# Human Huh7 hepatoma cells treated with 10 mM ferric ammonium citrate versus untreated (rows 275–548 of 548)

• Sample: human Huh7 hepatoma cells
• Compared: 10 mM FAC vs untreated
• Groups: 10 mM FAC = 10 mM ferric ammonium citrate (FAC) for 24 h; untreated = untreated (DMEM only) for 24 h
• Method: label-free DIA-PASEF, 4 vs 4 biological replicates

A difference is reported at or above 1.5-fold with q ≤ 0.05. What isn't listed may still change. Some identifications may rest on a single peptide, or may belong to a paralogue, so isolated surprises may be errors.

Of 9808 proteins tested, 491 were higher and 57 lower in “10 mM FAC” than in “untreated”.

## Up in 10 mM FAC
TMEM151A: 2x, 4/4 agree; NCR3LG1: 2x, 4/4 agree; FAM174B: 2x, 4/4 agree; GAL: 2x, 4/4 agree; DNAJB9: 2x, 4/4 agree; DDR1: 2x, 3/3 agree; ANTXR2: 2x, 4/4 agree; CALCOCO1: 2x, 4/4 agree; SLC6A9: 2x, 4/4 agree; NTN4: 1.9x, 4/4 agree; MPZL1: 1.9x, 4/4 agree; SERPINA4: 1.9x, 4/4 agree; TMEM51: 1.9x, 4/4 agree; BTK: 1.9x, 4/4 agree; SLC6A19: 1.9x, 4/4 agree; ZBTB32: 1.9x, 4/4 agree.
SEMA4C: 1.9x, 4/4 agree; ARSF: 1.9x, 4/4 agree; ENPP2: 1.9x, 4/4 agree; B4GALT5: 1.9x, 4/4 agree; SLCO2A1: 1.9x, 4/4 agree; CRYAB: 1.9x, 4/4 agree; VLDLR: 1.9x, 4/4 agree; SLC7A2: 1.9x, 4/4 agree; EVA1B: 1.9x, 4/4 agree; VANGL1: 1.9x, 4/4 agree; CHST13: 1.9x, 4/4 agree; CHST7: 1.9x, 4/4 agree; PCDHB3: 1.9x, 4/4 agree; SLC43A1: 1.9x, 4/4 agree; SLC7A1: 1.9x, 4/4 agree; IGSF8: 1.9x, 4/4 agree.
PTPRF: 1.9x, 4/4 agree; SYTL1: 1.9x, 3/3 agree; CHST6: 1.9x, 4/4 agree; ADGRA3: 1.9x, 4/4 agree; FGFR1: 1.9x, 4/4 agree; GPAM: 1.9x, 4/4 agree; TMEM268: 1.9x, 4/4 agree; FBXL5: 1.9x, 4/4 agree; KCT2: 1.9x, 4/4 agree; SLC38A6: 1.9x, 4/4 agree; CDH6: 1.9x, 4/4 agree; FCGRT: 1.8x, 4/4 agree; CALCOCO2: 1.8x, 4/4 agree; LNX2: 1.8x, 4/4 agree; STEAP3: 1.8x, 4/4 agree; BMAL2: 1.8x, 4/4 agree.
CCN1: 1.8x, 4/4 agree; HLA-A: 1.8x, 4/4 agree; SERPING1: 1.8x, 4/4 agree; MGAT4B: 1.8x, 4/4 agree; LRG1: 1.8x, 4/4 agree; ERVFC1-1: 1.8x, 4/4 agree; OSGIN1: 1.8x, 4/4 agree; CTXN1: 1.8x, 4/4 agree; PDE9A: 1.8x, 4/4 agree; ATF3: 1.8x, 4/4 agree; RADX: 1.8x, 4/4 agree; CX3CL1: 1.8x, 4/4 agree; EGFL7: 1.8x, 4/4 agree; CLDN2: 1.8x, 4/4 agree; BNIP3: 1.8x, 4/4 agree; DCBLD2: 1.8x, 4/4 agree.
MMP14: 1.8x, 4/4 agree; CLSTN1: 1.8x, 4/4 agree; CLDN1: 1.8x, 4/4 agree; F2RL2: 1.8x, 4/4 agree; THBS4: 1.8x, 4/4 agree; LEPR: 1.8x, 4/4 agree; MVP: 1.8x, 4/4 agree; STOML1: 1.8x, 4/4 agree; SORL1: 1.8x, 4/4 agree; ENPP5: 1.8x, 4/4 agree; CACHD1: 1.8x, 4/4 agree; SPRED1: 1.8x, 4/4 agree; BACE1: 1.8x, 4/4 agree; TPRG1L: 1.8x, 4/4 agree; SLC4A2: 1.8x, 4/4 agree; CERK: 1.8x, 4/4 agree.
RASD1: 1.8x, 4/4 agree; TMEM106C: 1.8x, 4/4 agree; CMTM3: 1.8x, 4/4 agree; CHIC2: 1.8x, 4/4 agree; PCSK9: 1.8x, 4/4 agree; TIMP1: 1.8x, 4/4 agree; ELF3: 1.8x, 4/4 agree; THBS1: 1.8x, 4/4 agree; ZFAND2A: 1.8x, 4/4 agree; PLXDC2: 1.7x, 4/4 agree; STX6: 1.7x, 4/4 agree; SLC26A11: 1.7x, 4/4 agree; SDCBP: 1.7x, 4/4 agree; INSR: 1.7x, 4/4 agree; AKR1C2: 1.7x, 4/4 agree; CMTM6: 1.7x, 4/4 agree.
TRPM7: 1.7x, 4/4 agree; ZNF883: 1.7x, 3/3 agree; LAMA5: 1.7x, 4/4 agree; CST3: 1.7x, 4/4 agree; CTDSP2: 1.7x, 4/4 agree; PAM: 1.7x, 4/4 agree; MFAP3: 1.7x, 4/4 agree; TNFRSF10A: 1.7x, 4/4 agree; RND1: 1.7x, 4/4 agree; CDH1: 1.7x, 4/4 agree; SLC2A10: 1.7x, 4/4 agree; CLCN6: 1.7x, 4/4 agree; FZD7: 1.7x, 4/4 agree; ECHDC2: 1.7x, 3/3 agree; PTGFRN: 1.7x, 4/4 agree; LRP5: 1.7x, 4/4 agree.
CCDC80: 1.7x, 4/4 agree; BNIP3L: 1.7x, 4/4 agree; MMP16: 1.7x, 4/4 agree; LPIN1: 1.7x, 4/4 agree; TMEM176A: 1.7x, 4/4 agree; C11orf24: 1.7x, 4/4 agree; SEMA3D: 1.7x, 4/4 agree; JUNB: 1.7x, 4/4 agree; ZNF302: 1.7x, 2/2 agree; NUDT4: 1.7x, 4/4 agree; GGT1: 1.7x, 4/4 agree; CEP68: 1.7x, 4/4 agree; CCL20: 1.7x, 4/4 agree; MATN2: 1.7x, 4/4 agree; AKR1B10: 1.7x, 4/4 agree; PTPRJ: 1.7x, 4/4 agree.
AGRN: 1.7x, 4/4 agree; DAB2: 1.7x, 4/4 agree; GABARAP: 1.7x, 4/4 agree; SLC23A2: 1.7x, 4/4 agree; TMEM30A: 1.7x, 4/4 agree; RHOU: 1.7x, 4/4 agree; MAN2A2: 1.7x, 4/4 agree; MAP2K5: 1.7x, 4/4 agree; TMEM106B: 1.7x, 4/4 agree; PDGFC: 1.7x, 4/4 agree; ADAM19: 1.7x, 4/4 agree; NUDT4B: 1.7x, 4/4 agree; CDK18: 1.7x, 4/4 agree; C7orf33: 1.7x, 4/4 agree; ICAM2: 1.7x, 4/4 agree; RELT: 1.7x, 4/4 agree.
GLMP: 1.7x, 4/4 agree; DAGLA: 1.7x, 4/4 agree; SLC39A3: 1.7x, 4/4 agree; B4GALT2: 1.6x, 4/4 agree; HGFAC: 1.6x, 4/4 agree; PTP4A3: 1.6x, 4/4 agree; ICAM1: 1.6x, 4/4 agree; UAP1L1: 1.6x, 4/4 agree; LRRC8D: 1.6x, 4/4 agree; VGF: 1.6x, 4/4 agree; SLC9A8: 1.6x, 4/4 agree; ORAI2: 1.6x, 4/4 agree; MAN1B1: 1.6x, 4/4 agree; GRN: 1.6x, 4/4 agree; SERPINA5: 1.6x, 4/4 agree; TNFAIP3: 1.6x, 4/4 agree.
FURIN: 1.6x, 4/4 agree; SLC36A4: 1.6x, 4/4 agree; SLC22A4: 1.6x, 4/4 agree; SMPD1: 1.6x, 4/4 agree; AMIGO2: 1.6x, 4/4 agree; CHAC1: 1.6x, 4/4 agree; ADGRD1: 1.6x, 4/4 agree; SHC1: 1.6x, 4/4 agree; SLC30A10: 1.6x, 4/4 agree; MGRN1: 1.6x, 4/4 agree; FGL1: 1.6x, 4/4 agree; LSR: 1.6x, 4/4 agree; PCNX1: 1.6x, 4/4 agree; EFCAB14: 1.6x, 4/4 agree; NECTIN1: 1.6x, 4/4 agree; IFNAR2: 1.6x, 4/4 agree.
JAK1: 1.6x, 4/4 agree; MYOF: 1.6x, 4/4 agree; NRG1: 1.6x, 4/4 agree; NCBP2AS2: 1.6x, 4/4 agree; SERINC5: 1.6x, 4/4 agree; FZD6: 1.6x, 4/4 agree; SERPINA6: 1.6x, 4/4 agree; DERPC: 1.6x, 4/4 agree; F7: 1.6x, 4/4 agree; UBB/UBC: 1.6x, 4/4 agree; LRFN3: 1.6x, 4/4 agree; CPE: 1.6x, 4/4 agree; ZDHHC14: 1.6x, 4/4 agree; SYT7: 1.6x, 4/4 agree; GSTA1: 1.6x, 4/4 agree; WEE1: 1.6x, 4/4 agree.
KLHL24: 1.6x, 4/4 agree; NOTCH1: 1.6x, 4/4 agree; RHBDF2: 1.6x, 4/4 agree; SHC2: 1.6x, 4/4 agree; DCBLD1: 1.6x, 4/4 agree; CD320: 1.6x, 4/4 agree; RAB3IL1: 1.6x, 4/4 agree; PRR15: 1.6x, 4/4 agree; MATN3: 1.6x, 4/4 agree; LRRC8A: 1.6x, 4/4 agree; SPPL3: 1.6x, 4/4 agree; SDC2: 1.6x, 4/4 agree; ITGB3: 1.6x, 4/4 agree; GLTPD2: 1.6x, 4/4 agree; LRP8: 1.6x, 4/4 agree; RNF128: 1.6x, 4/4 agree.
UBD: 1.6x, 4/4 agree; CD81: 1.6x, 4/4 agree; PLD3: 1.6x, 4/4 agree; FST: 1.6x, 4/4 agree; UGT8: 1.6x, 4/4 agree; PROM1: 1.6x, 4/4 agree; SLC17A5: 1.6x, 4/4 agree; PVALEF: 1.6x, 4/4 agree; PLPP3: 1.6x, 4/4 agree; GRAMD2B: 1.6x, 4/4 agree; DEPTOR: 1.6x, 4/4 agree; CD74: 1.6x, 4/4 agree; GLT8D1: 1.6x, 4/4 agree; TNS1: 1.6x, 4/4 agree; CPN2: 1.6x, 4/4 agree; NRP1: 1.6x, 4/4 agree.
CA12: 1.6x, 4/4 agree; HABP2: 1.6x, 4/4 agree; FAM171A1: 1.6x, 4/4 agree; RNF19B: 1.6x, 4/4 agree; VANGL2: 1.6x, 4/4 agree; CTH: 1.6x, 4/4 agree; A1BG: 1.6x, 4/4 agree; ZDHHC8: 1.5x, 4/4 agree; CLN3: 1.5x, 4/4 agree; SLC1A5: 1.5x, 4/4 agree; SLC35F5: 1.5x, 4/4 agree; CLCN7: 1.5x, 4/4 agree; ADGRG6: 1.5x, 4/4 agree; HAVCR1: 1.5x, 4/4 agree; SMIM7: 1.5x, 4/4 agree; RELN: 1.5x, 4/4 agree.
C22orf31: 1.5x, 3/3 agree; SLC38A2: 1.5x, 4/4 agree; SLC39A5: 1.5x, 4/4 agree; NID2: 1.5x, 4/4 agree; IRS2: 1.5x, 4/4 agree; FAM234A: 1.5x, 4/4 agree; GPRC5C: 1.5x, 4/4 agree; GLI4: 1.5x, 4/4 agree; IFRD1: 1.5x, 4/4 agree; PERP: 1.5x, 4/4 agree; SDC1: 1.5x, 4/4 agree; CCR1: 1.5x, 4/4 agree; EPCAM: 1.5x, 4/4 agree; ACVR1: 1.5x, 4/4 agree; FZD4: 1.5x, 4/4 agree; PLLP: 1.5x, 4/4 agree.
PCSK1N: 1.5x, 4/4 agree; PDK1: 1.5x, 4/4 agree; SLC39A1: 1.5x, 4/4 agree; SEC16B: 1.5x, 4/4 agree; SLCO4C1: 1.5x, 4/4 agree; SLC26A1: 1.5x, 4/4 agree; TMBIM1: 1.5x, 4/4 agree; SLC37A3: 1.5x, 4/4 agree; FZD1: 1.5x, 4/4 agree; PCK2: 1.5x, 4/4 agree; GUCY1A2: 1.5x, 4/4 agree; PCDH17: 1.5x, 4/4 agree; IGFBP2: 1.5x, 4/4 agree; MOSPD3: 1.5x, 4/4 agree; CDH2: 1.5x, 4/4 agree; NEO1: 1.5x, 4/4 agree.
RCAN1: 1.5x, 4/4 agree; ASS1: 1.5x, 4/4 agree.